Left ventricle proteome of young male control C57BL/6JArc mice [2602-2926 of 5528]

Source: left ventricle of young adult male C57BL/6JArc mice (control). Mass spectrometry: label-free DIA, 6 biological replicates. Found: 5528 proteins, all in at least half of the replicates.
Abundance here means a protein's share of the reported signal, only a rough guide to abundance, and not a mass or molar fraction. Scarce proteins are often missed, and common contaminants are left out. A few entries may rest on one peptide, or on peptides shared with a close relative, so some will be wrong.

Dolichol-phosphate mannosyltransferase subunit 1 (Dpm1) [O70152]: 15 ppm; ADP-ribosylhydrolase ARH3 (Adprs) [Q8CG72]: 15 ppm; Guanine nucleotide-binding protein G(i) subunit alpha-3 (Gnai3) [Q9DC51]: 15 ppm; Calponin-2 (Cnn2) [Q08093]: 15 ppm; Protein PRRC2B (Prrc2b) [Q7TPM1]: 15 ppm; Cytospin-A (Specc1l) [Q2KN98]: 15 ppm; Peroxidasin homolog (Pxdn) [Q3UQ28]: 15 ppm; Pyridoxine-5'-phosphate oxidase (Pnpo) [Q91XF0]: 15 ppm; E3 ubiquitin-protein ligase RNF123 (Rnf123) [Q5XPI3]: 15 ppm; Serrate RNA effector molecule homolog (Srrt) [Q99MR6]: 15 ppm; Essential MCU regulator, mitochondrial (Smdt1) [Q9DB10]: 15 ppm; Coronin-7 (Coro7) [Q9D2V7]: 15 ppm; Protein farnesyltransferase/geranylgeranyltransferase type-1 subunit alpha (Fnta) [Q61239]: 15 ppm.
Peroxisomal membrane protein PEX14 (Pex14) [Q9R0A0]: 15 ppm; Myotubularin-related protein 5 (Sbf1) [Q6ZPE2]: 15 ppm; DNA repair protein RAD50 (Rad50) [P70388]: 15 ppm; Dol-P-Glc:Glc(2)Man(9)GlcNAc(2)-PP-Dol alpha-1,2-glucosyltransferase (Alg10b) [Q3UGP8]: 15 ppm; Protein DOP1A (Dop1a) [Q8BL99]: 15 ppm; Protein O-GlcNAcase (Oga) [Q9EQQ9]: 15 ppm; Tetraspanin-9 (Tspan9) [Q8BJU2]: 15 ppm; Immunoglobulin-binding protein 1 (Igbp1) [Q61249]: 15 ppm; Serum paraoxonase/lactonase 3 (Pon3) [Q62087]: 15 ppm; Adaptin ear-binding coat-associated protein 1 (Necap1) [Q9CR95]: 15 ppm; Dual specificity protein phosphatase 23 (Dusp23) [Q6NT99]: 15 ppm; Beta-mannosidase (Manba) [Q8K2I4]: 15 ppm; T-cell activation inhibitor, mitochondrial (TCAIM) [Q66JZ4]: 15 ppm.
RuvB-like 1 (Ruvbl1) [P60122]: 15 ppm; Sickle tail protein (Skt) [A2AQ25]: 15 ppm; Synaptosomal-associated protein 23 (Snap23) [O09044]: 15 ppm; Astrocytic phosphoprotein PEA-15 (Pea15) [Q62048]: 15 ppm; Histone acetyltransferase type B catalytic subunit (Hat1) [Q8BY71]: 15 ppm; Ataxin-10 (Atxn10) [P28658]: 15 ppm; V-type proton ATPase subunit F (Atp6v1f) [Q9D1K2]: 15 ppm; Stromal membrane-associated protein 2 (Smap2) [Q7TN29]: 15 ppm; Protein flightless-1 homolog (Flii) [Q9JJ28]: 15 ppm; Ubiquitin carboxyl-terminal hydrolase 4 (Usp4) [P35123]: 15 ppm; Pyruvate kinase PKLR (Pklr) [P53657]: 15 ppm; Rho-associated protein kinase 2 (Rock2) [P70336]: 15 ppm; Protein bicaudal D homolog 2 (Bicd2) [Q921C5]: 15 ppm.
Alpha-N-acetylgalactosaminidase (Naga) [Q9QWR8]: 15 ppm; Transmembrane protein 135 (Tmem135) [Q9CYV5]: 15 ppm; Ubiquitin-conjugating enzyme E2 G1 (Ube2g1) [P62254]: 15 ppm; Farnesyl pyrophosphate synthase (Fdps) [Q920E5]: 15 ppm; Collagen alpha-1(XVIII) chain (Col18a1) [P39061]: 15 ppm; Ras-related protein Rab-9A (Rab9a) [Q9R0M6]: 15 ppm; Mitogen-activated protein kinase 12 (Mapk12) [O08911]: 15 ppm; La-related protein 1 (Larp1) [Q6ZQ58]: 15 ppm; Unconventional myosin-Id (Myo1d) [Q5SYD0]: 15 ppm; NADH dehydrogenase (ubiquinone) complex I, assembly factor 6 (Ndufaf6) [A2AIL4]: 15 ppm; FAS-associated factor 2 (Faf2) [Q3TDN2]: 15 ppm; Riboflavin kinase (Rfk) [Q8CFV9]: 15 ppm; Interferon-induced transmembrane protein 3 (Ifitm3) [Q9CQW9]: 15 ppm.
Splicing factor U2AF 35 kDa subunit (U2af1) [Q9D883]: 15 ppm; Protein transport protein Sec16A (Sec16a) [E9QAT4]: 15 ppm; Transcription elongation factor A protein 1 (Tcea1) [P10711]: 15 ppm; CLIP-associating protein 2 (Clasp2) [Q8BRT1]: 15 ppm; Protein ABHD18 (Abhd18) [Q8C1A9]: 15 ppm; Dual specificity mitogen-activated protein kinase kinase 2 (Map2k2) [Q63932]: 15 ppm; Nicastrin (Ncstn) [P57716]: 15 ppm; DNA fragmentation factor subunit alpha (Dffa) [O54786]: 15 ppm; Interferon-activable protein 211 (Ifi211) [P0DOV1]: 15 ppm; Novel acetylcholine receptor chaperone (Tmem35a) [Q9D328]: 15 ppm; Actin-like protein 6A (Actl6a) [Q9Z2N8]: 15 ppm; Phosphoribosyl pyrophosphate synthase-associated protein 1 (Prpsap1) [Q9D0M1]: 15 ppm; Protein kish-A (Tmem167a) [Q9CR64]: 15 ppm.
Nischarin (Nisch) [Q80TM9]: 15 ppm; LIM and senescent cell antigen-like-containing domain protein 2 (Lims2) [Q91XD2]: 15 ppm; Treacle protein (Tcof1) [O08784]: 15 ppm; Regulator of microtubule dynamics protein 3 (Rmdn3) [Q3UJU9]: 15 ppm; Calcineurin B homologous protein 3 (Tesc) [Q9JKL5]: 15 ppm; Haloacid dehalogenase-like hydrolase domain-containing protein 3 (Hdhd3) [Q9CYW4]: 15 ppm; G0/G1 switch protein 2 (G0s2) [Q61585]: 15 ppm; Mast cell carboxypeptidase A (Cpa3) [P15089]: 15 ppm; RAC-beta serine/threonine-protein kinase (Akt2) [Q60823]: 15 ppm; Regucalcin (Rgn) [Q64374]: 15 ppm; KN motif and ankyrin repeat domain-containing protein 3 (Kank3) [Q9Z1P7]: 15 ppm; Charged multivesicular body protein 2b (Chmp2b) [Q8BJF9]: 14 ppm; Inter-alpha-trypsin inhibitor heavy chain H3 (Itih3) [Q61704]: 14 ppm.
Small ribosomal subunit protein mS37 (Chchd1) [Q9CQA6]: 14 ppm; Signal transducer and activator of transcription 1 (Stat1) [P42225]: 14 ppm; Hormone-sensitive lipase (Lipe) [P54310]: 14 ppm; Dual specificity mitogen-activated protein kinase kinase 3 (Map2k3) [O09110]: 14 ppm; Myoferlin (Myof) [Q69ZN7]: 14 ppm; E3 ubiquitin-protein ligase MARCHF5 (Marchf5) [Q3KNM2]: 14 ppm; Thiosulfate sulfurtransferase/rhodanese-like domain-containing protein 3 (Tstd3) [Q9D0B5]: 14 ppm; Mitochondrial ubiquitin ligase activator of NFKB 1 (Mul1) [Q8VCM5]: 14 ppm; GTPase-activating protein and VPS9 domain-containing protein 1 (Gapvd1) [Q6PAR5]: 14 ppm; AP-1 complex subunit gamma-1 (Ap1g1) [P22892]: 14 ppm; Coatomer subunit zeta-1 (Copz1) [P61924]: 14 ppm; CCA tRNA nucleotidyltransferase 1, mitochondrial (Trnt1) [Q8K1J6]: 14 ppm; Liprin-beta-1 (Ppfibp1) [Q8C8U0]: 14 ppm.
Alkaline phosphatase, tissue-nonspecific isozyme (Alpl) [P09242]: 14 ppm; Phosphatidylglycerophosphatase and protein-tyrosine phosphatase 1 (Ptpmt1) [Q66GT5]: 14 ppm; Transmembrane protease serine 13 (Tmprss13) [Q5U405]: 14 ppm; Bile salt export pump (Abcb11) [Q9QY30]: 14 ppm; cGMP-dependent protein kinase 1 (Prkg1) [P0C605]: 14 ppm; N(G),N(G)-dimethylarginine dimethylaminohydrolase 1 (Ddah1) [Q9CWS0]: 14 ppm; Integral membrane protein GPR180 (Gpr180) [Q8BPS4]: 14 ppm; Atlastin-2 (Atl2) [Q6PA06]: 14 ppm; Ubiquitin carboxyl-terminal hydrolase MINDY-1 (Mindy1) [Q76LS9]: 14 ppm; Apolipoprotein C-III (Apoc3) [P33622]: 14 ppm; Rho-related GTP-binding protein RhoB (Rhob) [P62746]: 14 ppm; Heat shock-related 70 kDa protein 2 (Hspa2) [P17156]: 14 ppm; Pre-B-cell leukemia transcription factor-interacting protein 1 (Pbxip1) [Q3TVI8]: 14 ppm.
Mitogen-activated protein kinase 9 (Mapk9) [Q9WTU6]: 14 ppm; Gephyrin (Gphn) [Q8BUV3]: 14 ppm; Tumor necrosis factor alpha-induced protein 8 (Tnfaip8) [Q921Z5]: 14 ppm; H-2 class I histocompatibility antigen, Q10 alpha chain (H2-Q10) [P01898]: 14 ppm; Large ribosomal subunit protein eL39 (Rpl39) [P62892]: 14 ppm; Tubulin--tyrosine ligase-like protein 12 (Ttll12) [Q3UDE2]: 14 ppm; Afamin (Afm) [O89020]: 14 ppm; Friend virus susceptibility protein 1 (Fv1) [P70213]: 14 ppm; Rab-interacting lysosomal protein (Rilp) [Q5ND29]: 14 ppm; Guanylate cyclase soluble subunit beta-1 (Gucy1b1) [O54865]: 14 ppm; Scavenger receptor cysteine-rich type 1 protein M130 (Cd163) [Q2VLH6]: 14 ppm; Splicing factor 3A subunit 1 (Sf3a1) [Q8K4Z5]: 14 ppm; Tyrosine-protein kinase Fyn (Fyn) [P39688]: 14 ppm.
DnaJ homolog subfamily C member 3 (Dnajc3) [Q91YW3]: 14 ppm; Histone H1.1 (H1-1) [P43275]: 14 ppm; Myotonin-protein kinase (Dmpk) [P54265]: 14 ppm; Cysteine--tRNA ligase, cytoplasmic (Cars1) [Q9ER72]: 14 ppm; DCN1-like protein 4 (Dcun1d4) [Q8CCA0]: 14 ppm; Smoothelin (Smtn) [Q921U8]: 14 ppm; Phospholipid-transporting ATPase IA (Atp8a1) [P70704]: 14 ppm; Epsin-1 (Epn1) [Q80VP1]: 14 ppm; Sorting nexin-12 (Snx12) [O70493]: 14 ppm; Trafficking kinesin-binding protein 1 (Trak1) [Q6PD31]: 14 ppm; Ubiquitin carboxyl-terminal hydrolase 15 (Usp15) [Q8R5H1]: 14 ppm; Steroid receptor RNA activator 1 (Sra1) [Q80VJ2]: 14 ppm; Intercellular adhesion molecule 2 (Icam2) [P35330]: 14 ppm.
Glutathione S-transferase A2 (Gsta2) [P10648]: 14 ppm; DDB1- and CUL4-associated factor 8 (Dcaf8) [Q8N7N5]: 14 ppm; Interferon-inducible GTPase 1 (Iigp1) [Q9QZ85]: 14 ppm; DnaJ homolog subfamily C member 30, mitochondrial (Dnajc30) [P59041]: 14 ppm; Hemoglobin subunit epsilon-Y2 (Hbb-y) [P02104]: 14 ppm; Arf-GAP domain and FG repeat-containing protein 1 (Agfg1) [Q8K2K6]: 14 ppm; Solute carrier family 25 member 35 (Slc25a35) [Q5SWT3]: 14 ppm; Bone marrow stromal antigen 2 (Bst2) [Q8R2Q8]: 14 ppm; Argininosuccinate lyase (Asl) [Q91YI0]: 14 ppm; cAMP-regulated phosphoprotein 19 (Arpp19) [P56212]: 14 ppm; Striatin (Strn) [O55106]: 14 ppm; Phosphatidate cytidylyltransferase, mitochondrial (Tamm41) [Q3TUH1]: 14 ppm; Signal recognition particle subunit SRP54 (Srp54) [P14576]: 14 ppm.
Flavin-containing monooxygenase 5 (Fmo5) [P97872]: 14 ppm; Sodium/nucleoside cotransporter 2 (Slc28a2) [O88627]: 14 ppm; Peroxisomal acyl-coenzyme A oxidase 3 (Acox3) [Q9EPL9]: 14 ppm; Sorting nexin-5 (Snx5) [Q9D8U8]: 14 ppm; T-complex protein 11-like protein 2 (Tcp11l2) [Q8K1H7]: 14 ppm; OTU domain-containing protein 4 (Otud4) [B2RRE7]: 14 ppm; Mitochondrial dicarboxylate carrier (Slc25a10) [Q9QZD8]: 14 ppm; Serine/threonine-protein kinase SIK3 (Sik3) [Q6P4S6]: 14 ppm; Ubiquitin carboxyl-terminal hydrolase 7 (Usp7) [Q6A4J8]: 14 ppm; Adenylyltransferase and sulfurtransferase MOCS3 (Mocs3) [A2BDX3]: 14 ppm; Regulation of nuclear pre-mRNA domain-containing protein 1B (Rprd1b) [Q9CSU0]: 14 ppm; Protein Dr1 (Dr1) [Q91WV0]: 14 ppm; Guanine nucleotide-binding protein-like 1 (Gnl1) [P36916]: 14 ppm.
Phospholipase B-like 1 (Plbd1) [Q8VCI0]: 14 ppm; Insulin receptor (Insr) [P15208]: 14 ppm; Enhancer of rudimentary homolog (Erh) [P84089]: 13 ppm; Hematopoietic progenitor cell antigen CD34 (Cd34) [Q64314]: 13 ppm; Pyridoxal-dependent decarboxylase domain-containing protein 1 (Pdxdc1) [Q99K01]: 13 ppm; Ras and Rab interactor 3 (Rin3) [P59729]: 13 ppm; Nuclear factor 1 B-type (Nfib) [P97863]: 13 ppm; Ras-related GTP-binding protein C (Rragc) [Q99K70]: 13 ppm; Anion exchange protein 3 (Slc4a3) [P16283]: 13 ppm; Microtubule-associated tumor suppressor 1 homolog (Mtus1) [Q5HZI1]: 13 ppm; Actin-binding protein WASF2 (Wasf2) [Q8BH43]: 13 ppm; Threonine synthase-like 1 (Thnsl1) [Q8BH55]: 13 ppm; Nardilysin (Nrdc) [Q8BHG1]: 13 ppm.
Nck-associated protein 1 (Nckap1) [P28660]: 13 ppm; cAMP-dependent protein kinase catalytic subunit beta (Prkacb) [P68181]: 13 ppm; Rap1 GTPase-GDP dissociation stimulator 1 (Rap1gds1) [E9Q912]: 13 ppm; Ubiquitin-associated domain-containing protein 1 (Ubac1) [Q8VDI7]: 13 ppm; Syntaxin-binding protein 3 (Stxbp3) [Q60770]: 13 ppm; Store-operated calcium entry-associated regulatory factor (Saraf) [Q8R3Q0]: 13 ppm; Aminopeptidase N (Anpep) [P97449]: 13 ppm; Transmembrane 9 superfamily member 4 (Tm9sf4) [Q8BH24]: 13 ppm; Selenide, water dikinase 1 (Sephs1) [Q8BH69]: 13 ppm; Secernin-1 (Scrn1) [Q9CZC8]: 13 ppm; Raftlin (Rftn1) [Q6A0D4]: 13 ppm; Reticulophagy regulator 1 (Retreg1) [Q8VE91]: 13 ppm; Pleckstrin homology domain-containing family A member 6 (Plekha6) [Q7TQG1]: 13 ppm.
Coiled-coil and C2 domain-containing protein 1A (Cc2d1a) [Q8K1A6]: 13 ppm; Alanyl-tRNA editing protein Aarsd1 (Aarsd1) [Q3THG9]: 13 ppm; Carboxypeptidase N subunit 2 (Cpn2) [Q9DBB9]: 13 ppm; Phospholipase A and acyltransferase 3 (Plaat3) [Q8R3U1]: 13 ppm; NEDD4-like E3 ubiquitin-protein ligase WWP1 (Wwp1) [Q8BZZ3]: 13 ppm; Protein jagunal homolog 1 (Jagn1) [Q5XKN4]: 13 ppm; Vacuolar protein sorting-associated protein 18 homolog (Vps18) [Q8R307]: 13 ppm; Chitinase-like protein 3 (Chil3) [O35744]: 13 ppm; Acireductone dioxygenase (Adi1) [Q99JT9]: 13 ppm; Small nuclear ribonucleoprotein Sm D1 (Snrpd1) [P62315]: 13 ppm; Motile sperm domain-containing protein 1 (Mospd1) [Q8VEL0]: 13 ppm; SH3 domain-binding protein 5 (Sh3bp5) [Q9Z131]: 13 ppm; Rho GTPase-activating protein 1 (Arhgap1) [Q5FWK3]: 13 ppm.
55 kDa erythrocyte membrane protein (Mpp1) [P70290]: 13 ppm; eIF5-mimic protein 2 (Bzw1) [Q9CQC6]: 13 ppm; Trafficking protein particle complex subunit 6B (Trappc6b) [Q9D289]: 13 ppm; Diphosphoinositol polyphosphate phosphohydrolase 2 (Nudt4) [Q8R2U6]: 13 ppm; Homer protein homolog 1 (Homer1) [Q9Z2Y3]: 13 ppm; Hexokinase HKDC1 (Hkdc1) [Q91W97]: 13 ppm; Coiled-coil domain-containing protein 25 (Ccdc25) [Q78PG9]: 13 ppm; Dimethyladenosine transferase 1, mitochondrial (Tfb1m) [Q8JZM0]: 13 ppm; Junctional adhesion molecule A (F11r) [O88792]: 13 ppm; Cathepsin Z (Ctsz) [Q9WUU7]: 13 ppm; E3 ubiquitin-protein ligase UBR3 (Ubr3) [Q5U430]: 13 ppm; SH3 and multiple ankyrin repeat domains protein 3 (Shank3) [Q4ACU6]: 13 ppm; General transcription factor II-I (Gtf2i) [Q9ESZ8]: 13 ppm.
Protein phosphatase 1G (Ppm1g) [Q61074]: 13 ppm; Phosphatidylserine decarboxylase proenzyme, mitochondrial (Pisd) [Q8BSF4]: 13 ppm; Probable ATP-dependent RNA helicase DDX17 (Ddx17) [Q501J6]: 13 ppm; Copine-1 (Cpne1) [Q8C166]: 13 ppm; Exocyst complex component 4 (Exoc4) [O35382]: 13 ppm; RNA-binding protein FXR2 (Fxr2) [Q9WVR4]: 13 ppm; Protein phosphatase 1F (Ppm1f) [Q8CGA0]: 13 ppm; Phosphatidylinositol transfer protein beta isoform (Pitpnb) [P53811]: 13 ppm; L-xylulose reductase (Dcxr) [Q91X52]: 13 ppm; Coxsackievirus and adenovirus receptor homolog (Cxadr) [P97792]: 13 ppm; MAPK regulated corepressor interacting protein 2 (Mcrip2) [Q9CQB2]: 13 ppm; Consortin (Cnst) [Q8CBC4]: 13 ppm; Ubiquitin-like domain-containing CTD phosphatase 1 (Ublcp1) [Q8BGR9]: 13 ppm.
BPI fold-containing family A member 3 (Bpifa3) [Q9D9J8]: 13 ppm; N-alpha-acetyltransferase 10 (Naa10) [Q9QY36]: 13 ppm; Nurim (Nrm) [Q8VC65]: 13 ppm; Huntingtin-interacting protein K (Hypk) [Q9CR41]: 13 ppm; Calcium uniporter protein, mitochondrial (Mcu) [Q3UMR5]: 13 ppm; Stalled ribosome sensor GCN1 (Gcn1) [E9PVA8]: 13 ppm; CUGBP Elav-like family member 2 (Celf2) [Q9Z0H4]: 13 ppm; RAC-alpha serine/threonine-protein kinase (Akt1) [P31750]: 13 ppm; Large ribosomal subunit protein mL42 (Mrpl42) [Q9CPV3]: 13 ppm; Putative deoxyribonuclease TATDN3 (Tatdn3) [Q3U1C6]: 13 ppm; Bifunctional UDP-N-acetylglucosamine 2-epimerase/N-acetylmannosamine kinase (Gne) [Q91WG8]: 13 ppm; Pumilio homolog 1 (Pum1) [Q80U78]: 13 ppm; Brefeldin A-inhibited guanine nucleotide-exchange protein 2 (Arfgef2) [A2A5R2]: 13 ppm.
Plasma kallikrein (Klkb1) [P26262]: 13 ppm; Interleukin-1 receptor accessory protein (Il1rap) [Q61730]: 13 ppm; Neuroplastin (Nptn) [P97300]: 13 ppm; PITH domain-containing protein 1 (Pithd1) [Q8BWR2]: 13 ppm; BRISC complex subunit Abraxas 2 (Abraxas2) [Q3TCJ1]: 13 ppm; m7GpppX diphosphatase (Dcps) [Q9DAR7]: 13 ppm; Protein cereblon (Crbn) [Q8C7D2]: 13 ppm; Reticulocalbin-1 (Rcn1) [Q05186]: 13 ppm; Immunoglobulin kappa chain variable 6-17 (Igkv6-17) [P01633]: 13 ppm; Lysophospholipid acyltransferase 5 (Lpcat3) [Q91V01]: 13 ppm; Homeodomain-only protein (Hopx) [Q8R1H0]: 13 ppm; Retinol-binding protein 4 (Rbp4) [Q00724]: 13 ppm; NudC domain-containing protein 3 (Nudcd3) [Q8R1N4]: 13 ppm.
Purkinje cell protein 4-like protein 1 (Pcp4l1) [Q6W8Q3]: 13 ppm; Synaptosomal-associated protein 47 (Snap47) [Q8R570]: 13 ppm; Replication protein A 32 kDa subunit (Rpa2) [Q62193]: 13 ppm; Alanine aminotransferase 2 (Gpt2) [Q8BGT5]: 13 ppm; Thioredoxin domain-containing protein 5 (Txndc5) [Q91W90]: 13 ppm; Small nuclear ribonucleoprotein F (Snrpf) [P62307]: 12 ppm; Phosphatidylcholine transfer protein (Pctp) [P53808]: 12 ppm; DnaJ homolog subfamily B member 11 (Dnajb11) [Q99KV1]: 12 ppm; ATP-binding cassette sub-family F member 2 (Abcf2) [Q99LE6]: 12 ppm; Protein S100-A11 (S100a11) [P50543]: 12 ppm; Large ribosomal subunit protein uL30m (Mrpl30) [Q9D7N6]: 12 ppm; Ester hydrolase C11orf54 homolog (Q91V76): 12 ppm; PEST proteolytic signal-containing nuclear protein (Pcnp) [Q6P8I4]: 12 ppm.
SNARE-associated protein Snapin (Snapin) [Q9Z266]: 12 ppm; Intersectin-1 (Itsn1) [Q9Z0R4]: 12 ppm; Thyroid hormone receptor-associated protein 3 (Thrap3) [Q569Z6]: 12 ppm; Phosphoacetylglucosamine mutase (Pgm3) [Q9CYR6]: 12 ppm; Translation machinery-associated protein 7 (Tma7) [Q8K003]: 12 ppm; Cation-dependent mannose-6-phosphate receptor (M6pr) [P24668]: 12 ppm; Poly(A) RNA polymerase, mitochondrial (Mtpap) [Q9D0D3]: 12 ppm; Proteasome subunit beta type-10 (Psmb10) [O35955]: 12 ppm; Galectin-9 (Lgals9) [O08573]: 12 ppm; N-alpha-acetyltransferase 25, NatB auxiliary subunit (Naa25) [Q8BWZ3]: 12 ppm; Serine/threonine-protein phosphatase 2B catalytic subunit beta isoform (Ppp3cb) [P48453]: 12 ppm; Sister chromatid cohesion protein PDS5 homolog A (Pds5a) [Q6A026]: 12 ppm; ADP-ribosylation factor-like protein 3 (Arl3) [Q9WUL7]: 12 ppm.
Proteasome inhibitor PI31 subunit (Psmf1) [Q8BHL8]: 12 ppm; Splicing factor 1 (Sf1) [Q64213]: 12 ppm; ADP-ribosylation factor GTPase-activating protein 2 (Arfgap2) [Q99K28]: 12 ppm; Acyl-coenzyme A thioesterase 11 (Acot11) [Q8VHQ9]: 12 ppm; GPI-anchor transamidase component PIGS (Pigs) [Q6PD26]: 12 ppm; Prefoldin subunit 5 (Pfdn5) [Q9WU28]: 12 ppm; Mitochondrial import inner membrane translocase subunit Tim10 B (Timm10b) [Q9WV96]: 12 ppm; Coagulation factor X (F10) [O88947]: 12 ppm; Serine/threonine-protein phosphatase 2A catalytic subunit beta isoform (Ppp2cb) [P62715]: 12 ppm; SWI/SNF-related matrix-associated actin-dependent regulator of chromatin subfamily B member 1 (Smarcb1) [Q9Z0H3]: 12 ppm; Unconventional myosin-Ib (Myo1b) [P46735]: 12 ppm; Myosin-10 (Myh10) [Q61879]: 12 ppm; Signal recognition particle 9 kDa protein (Srp9) [P49962]: 12 ppm.
Mitochondrial dynamics protein MID51 (Mief1) [Q8BGV8]: 12 ppm; COMM domain-containing protein 3 (Commd3) [Q63829]: 12 ppm; ADP-ribosylation factor 6 (Arf6) [P62331]: 12 ppm; Platelet-derived growth factor receptor beta (Pdgfrb) [P05622]: 12 ppm; Tubulin alpha-3 chain (Tuba3a) [P05214]: 12 ppm; F-box only protein 6 (Fbxo6) [Q9QZN4]: 12 ppm; Apoptosis inhibitor 5 (Api5) [O35841]: 12 ppm; Myb-binding protein 1A (Mybbp1a) [Q7TPV4]: 12 ppm; Uncharacterized protein C15orf61 homolog (Q0VG49): 12 ppm; Mesencephalic astrocyte-derived neurotrophic factor (Manf) [Q9CXI5]: 12 ppm; Retinal rod rhodopsin-sensitive cGMP 3',5'-cyclic phosphodiesterase subunit delta (Pde6d) [O55057]: 12 ppm; EEF1A lysine methyltransferase 1 (Eef1akmt1) [Q9CY45]: 12 ppm; Aldehyde dehydrogenase family 16 member A1 (Aldh16a1) [Q571I9]: 12 ppm.
Retinol-binding protein 1 (Rbp1) [Q00915]: 12 ppm; Ubiquinol-cytochrome c reductase complex assembly factor 4 (Uqcc4) [Q6RUT7]: 12 ppm; 2-hydroxyacyl-CoA lyase 2 (Ilvbl) [Q8BU33]: 12 ppm; Constitutive coactivator of PPAR-gamma-like protein 1 (FAM120A) [Q6A0A9]: 12 ppm; U6 snRNA-associated Sm-like protein LSm7 (Lsm7) [Q9CQQ8]: 12 ppm; Leucine zipper transcription factor-like protein 1 (Lztfl1) [Q9JHQ5]: 12 ppm; Microfibril-associated glycoprotein 4 (Mfap4) [Q9D1H9]: 12 ppm; Nucleolysin TIAR (Tial1) [P70318]: 12 ppm; Ras-related protein Rab-4B (Rab4b) [Q91ZR1]: 12 ppm; Thioredoxin reductase-like selenoprotein T (Selenot) [P62342]: 12 ppm; GMP reductase 2 (Gmpr2) [Q99L27]: 12 ppm; Sphingosine-1-phosphate lyase 1 (Sgpl1) [Q8R0X7]: 12 ppm; Cytoskeleton-associated protein 5 (Ckap5) [A2AGT5]: 12 ppm.
DENN domain-containing protein 4C (Dennd4c) [A6H8H2]: 12 ppm; SH3 domain-containing kinase-binding protein 1 (Sh3kbp1) [Q8R550]: 12 ppm; Ig gamma-1 chain C region, membrane-bound form (Ighg1) [P01869]: 12 ppm; FACT complex subunit SSRP1 (Ssrp1) [Q08943]: 12 ppm; Nucleolar RNA helicase 2 (Ddx21) [Q9JIK5]: 12 ppm; Serine/arginine-rich splicing factor 10 (Srsf10) [Q9R0U0]: 12 ppm; Filamin-A-interacting protein 1 (Filip1) [Q9CS72]: 12 ppm; Tubulin-specific chaperone C (Tbcc) [Q8VCN9]: 12 ppm; WASH complex subunit 2 (Washc2) [Q6PGL7]: 12 ppm; Focal adhesion kinase 1 (Ptk2) [P34152]: 12 ppm; UBX domain-containing protein 6 (Ubxn6) [Q99PL6]: 12 ppm; Putative peptidyl-tRNA hydrolase PTRHD1 (Ptrhd1) [D3Z4S3]: 12 ppm; PAT complex subunit CCDC47 (Ccdc47) [Q9D024]: 12 ppm.